# I79_001394 (Putative ribosomal RNA methyltransferase NOP2) in Cricetulus griseus

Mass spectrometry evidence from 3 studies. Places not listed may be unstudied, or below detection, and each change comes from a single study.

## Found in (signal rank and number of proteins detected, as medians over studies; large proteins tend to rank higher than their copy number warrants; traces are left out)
- V79 cells — rank 380 of 2200 (1 study)
- CHO cells — rank 570 of 1100 (1 study)

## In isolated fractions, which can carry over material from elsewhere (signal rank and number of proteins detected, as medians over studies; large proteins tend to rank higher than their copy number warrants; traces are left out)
- CHO cells, subcellular fractions pooled — rank 440 of 4600 (1 study)